Equus caballus ELAVL1 ELAV like RNA binding protein 1

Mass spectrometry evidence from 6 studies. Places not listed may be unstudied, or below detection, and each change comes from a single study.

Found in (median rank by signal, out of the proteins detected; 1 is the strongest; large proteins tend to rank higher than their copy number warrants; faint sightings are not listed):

* superficial digital flexor tendon	rank 840 of 4600 (1 study)
* common digital extensor tendon	rank 790 of 3800 (1 study)
* deep digital flexor tendon	rank 840 of 3900 (1 study)
* myofibroblasts	rank 1100 of 3200 (1 study)
* endometrium	rank 1100 of 2000 (1 study)
* articular cartilage	rank 1400 of 3000 (1 study)
* right ventricle	rank 1900 of 4600 (1 study)
* left atrium	rank 1800 of 3800 (2 studies, 1700 to 1900)
* left ventricle	rank 1800 of 3600 (2 studies, 1600 to 2000)
* right atrium	rank 1900 of 3900 (2 studies)